== LOC687679 – Small nuclear ribonucleoprotein G, Rattus norvegicus ==

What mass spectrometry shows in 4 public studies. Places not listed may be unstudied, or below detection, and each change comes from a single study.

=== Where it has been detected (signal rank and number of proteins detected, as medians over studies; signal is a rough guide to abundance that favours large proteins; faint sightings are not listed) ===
- frontal cortex — #1400 of 4800 (1 study)
- neurointermediate lobe of pituitary — #3300 of 7800 (1 study)
- NR8383 cells — #2900 of 6000 (1 study)

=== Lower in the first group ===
- 3D spheroid culture vs 2D monolayer culture, in primary cells from DMBA-induced mammary tumours of female Wistar rats, expanded in culture: 1.6-fold (n=5)